# Proteome of untreated human HL-60 promyelocytic leukemia cells at 0 h (rows 1–405 of 2027)

HL-60 is a human acute myeloid leukemia cell line arrested at the promyelocyte stage, widely used as a model of granulocytic differentiation. All-trans retinoic acid (ATRA) drives these cells toward neutrophil-like cells. These wild-type cells were collected at the start of the experiment, before any ATRA was added, and their whole-cell lysate was analysed by label-free proteomics.

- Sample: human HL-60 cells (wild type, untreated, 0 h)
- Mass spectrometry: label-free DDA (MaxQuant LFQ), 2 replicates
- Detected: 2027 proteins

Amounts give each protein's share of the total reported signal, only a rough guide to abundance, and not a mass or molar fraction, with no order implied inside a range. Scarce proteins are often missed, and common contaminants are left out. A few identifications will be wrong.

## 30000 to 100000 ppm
- H4C1

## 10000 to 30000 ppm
- CALR
- ENO1
- GAPDH
- HSPD1
- MPO
- P4HB
- PKM
- PPIA
- PRG2

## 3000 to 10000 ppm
- ACTC1/ACTG2/ACTA1/…
- ALDOA
- ARHGDIB
- ATP5F1B
- CANX
- CFL1
- CSE1L
- EEF1A1/EEF1A1P5
- EEF1G
- EEF2
- FASN
- FLNA
- GSTP1
- H1-5
- H2BC14/H2BC15/H2BC9/…
- HMGB1
- HNRNPA1/HNRNPA1L3/HNRNPA1L2
- HNRNPA2B1
- HNRNPK
- HNRNPU
- HSP90AA1
- HSP90AB1
- HSP90B1
- HSPA5
- HSPA8
- HSPE1
- LCP1
- LDHA
- LDHB
- MDH2
- MYH9
- NCL
- NPM1
- PDIA3
- PFN1
- PGK1
- PRDX1
- PRKDC
- PTMA
- RPLP2
- RPS3
- TKT
- TPI1
- TUBB

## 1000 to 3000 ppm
- ACTN4
- ACTR3
- AHCY
- AK2
- ALDOC
- ANXA5
- APEX1
- ARHGDIA
- ATIC
- ATP5F1A
- CALM3/CALM2/CALM1
- CAP1
- CAPZA1
- CAT
- CCT2
- CCT3
- CCT4
- CCT5
- CCT6A
- CCT7
- CCT8
- CLIC1
- CLTC
- CORO1A
- COTL1
- DARS1
- DDX21
- DHX9
- EEF1B2
- EEF1D
- EIF3B
- EIF5A/EIF5AL1
- EPRS1
- ERP29
- FABP5
- FANCI
- FKBP4
- GANAB
- GDI2
- GPI
- H1-2
- H2AZ2/H2AZ1
- HADHA
- HDGF
- HLA-A
- HMGB2
- HNRNPA3
- HNRNPC
- HNRNPD
- HNRNPL
- HNRNPM
- HSPA9
- IDH2
- ILF3
- IMPDH2
- IQGAP1
- KARS1
- KHSRP
- KPNB1
- LMNB1
- LRPPRC
- MCM2
- MCM3
- MCM4
- MCM5
- MCM6
- MCM7
- MDH1
- MIF
- MSN
- MTHFD1
- MYL6
- NARS1
- NASP
- NME1
- PA2G4
- PABPC1/PABPC3
- PAICS
- PARK7
- PARP1
- PCBP1
- PCNA
- PDIA4
- PDIA6
- PEBP1
- PGAM1
- PHB1
- PHB2
- PHGDH
- PNP
- PPA1
- PPIB
- PRDX6
- PRKCSH
- PSME1
- PTBP1
- RACK1
- RAN
- RANBP1
- RBBP4
- RNH1
- RPL10A
- RPL12
- RPL13
- RPL17
- RPL18
- RPL23
- RPL27
- RPL27A
- RPL4
- RPL6
- RPL7
- RPL7A
- RPLP0/RPLP0P6
- RPLP1
- RPN1
- RPN2
- RPS10/RPS10P5
- RPS12
- RPS13
- RPS14
- RPS16
- RPS2
- RPS20
- RPS3A
- RPS4X
- RPS5
- RPS6
- RPS7
- RPS8
- RPS9
- RPSA/RPSA2
- RUVBL1
- SERBP1
- SET/SETSIP
- SFPQ
- SHMT2
- SND1
- SNRPD1
- SNRPD3
- SOD1
- STMN1
- SUB1
- SYNCRIP
- TAGLN2
- TALDO1
- TCP1
- TFRC
- TLN1
- TPM3
- TRIM28
- TUFM
- TXN
- UBA1
- VCP
- VDAC1
- VIM
- XRCC5
- XRCC6
- YBX1
- YWHAE
- YWHAZ

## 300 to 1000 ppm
- AARS1
- ABCB10
- ABCE1
- ACAT1
- ACLY
- ACO2
- ACTR2
- ADK
- ANP32A
- ANP32B
- ANXA1
- ANXA6
- API5
- ARPC1B
- ARPC2
- ARPC4
- ATRIP
- C1QBP
- CACYBP
- CAD
- CAND1
- CAPG
- CAPZB
- CBX3
- CLNS1A
- CNDP2
- COPA
- COPB1
- CS
- CTSD
- DCTPP1
- DDB1
- DDOST
- DDX17
- DDX3X/DDX3Y
- DDX5
- DEK
- DHX15
- DUT
- DYNC1H1
- EFTUD2
- EIF2S3/EIF2S3B
- EIF4A1
- EIF4A3
- EIF4H
- EIF5B
- ERH
- ESD
- ESYT1
- ETFA
- ETFB
- FARSA
- FARSB
- FBL
- FEN1
- FERMT3
- FUBP1
- GART
- GLO1
- GMPS
- GNAI2
- GOT2
- GSTO1
- GTF2I
- HADHB
- HCLS1
- HLA-B
- HNRNPDL
- HNRNPF
- HNRNPH1
- HNRNPR
- HNRNPUL2
- HPRT1
- HSD17B10
- HSPA4
- HYOU1
- IARS1
- ILF2
- IMMT
- IPO5
- LAP3
- LARS1
- LGALS1
- LMAN1
- LONP1
- MACROH2A1
- MAN2B1
- MAP4
- MARS1
- MAT2A
- MATR3
- ME2
- MYO1G
- NACA
- NAP1L1
- NONO
- NOP56
- NOP58
- NUCB2
- NUDC
- OLA1
- PDCD6IP
- PFKL
- PGD
- PPM1G
- PPP2R1A
- PRDX3
- PRDX4
- PRDX5
- PRMT1
- PRPF19
- PRPF8
- PSAP
- PSMA1
- PSMA5
- PSMA6
- PSMB1
- PTGES3
- PTPN6
- QARS1
- RAB7A
- RAC2
- RARS1
- RCC1
- RCC2
- RHOG
- RPL10
- RPL11
- RPL13A/RPL13AP3
- RPL14
- RPL15
- RPL18A
- RPL19
- RPL22
- RPL23A
- RPL24
- RPL3
- RPL30
- RPL36
- RPL38
- RPL5
- RPL9
- RPS11
- RPS17
- RPS18
- RPS19
- RPS25
- RUVBL2
- SERPINB10
- SF3A1
- SF3B1
- SF3B3
- SLC25A3
- SLC25A5
- SNRNP200
- SNRNP70
- SNRPD2
- SNU13
- SPTBN1
- SRM
- SRRM2
- SRSF1
- SRSF2
- SSB
- SSRP1
- ST13/ST13P4/ST13P5
- STIP1
- SUPT16H
- TOMM40
- TOP1
- TRAP1
- TSN
- TXNL1
- U2AF1/U2AF1L4
- U2AF2
- UBE2L3/UBE2L5
- UQCRC2
- VARS1
- VAT1
- VDAC2
- VDAC3
- VPS35
- WARS1
- WDR1
- XPO1
- YARS1
- YWHAB
- YWHAG
- YWHAQ

Myeloperoxidase, the azurophil granule enzyme of promyelocytes, and bone marrow proteoglycan, the precursor of eosinophil major basic protein, rank among the most abundant proteins. Histones, glycolytic enzymes and chaperones make up most of the rest of the top of the list.